== Heterogeneous nuclear ribonucleoprotein K (HNRNPK) in Macaca fascicularis [A0A2K5TNW0] ==

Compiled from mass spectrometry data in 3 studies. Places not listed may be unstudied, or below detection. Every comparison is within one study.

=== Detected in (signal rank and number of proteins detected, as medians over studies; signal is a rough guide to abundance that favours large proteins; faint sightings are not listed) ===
- cerebral cortex: #240 of 5300 (1 study)
- liver: #390 of 4300 (1 study)
- spinal cord: #450 of 5200 (1 study)

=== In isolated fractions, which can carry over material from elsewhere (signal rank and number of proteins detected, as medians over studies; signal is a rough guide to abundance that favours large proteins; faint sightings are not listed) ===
- cerebral cortex, synaptosomes: #250 of 7900 (1 study)